## MYO1E (Myosin IE), Canis lupus

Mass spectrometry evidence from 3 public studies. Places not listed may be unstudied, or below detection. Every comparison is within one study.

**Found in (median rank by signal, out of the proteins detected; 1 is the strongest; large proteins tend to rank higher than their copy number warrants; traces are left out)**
• endothelial colony-forming cells; rank 1600 of 7200 (1 study)
• MDCK cells (Canis lupus familiaris with Influenza A virus); rank 900 of 1300 (1 study)
• SI-6 cells (Canis lupus familiaris with Influenza A virus); rank 920 of 1300 (1 study)

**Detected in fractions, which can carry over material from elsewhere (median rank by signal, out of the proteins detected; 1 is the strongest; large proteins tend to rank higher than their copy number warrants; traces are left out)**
• proximal colon, mucus; rank 920 of 3200 (1 study)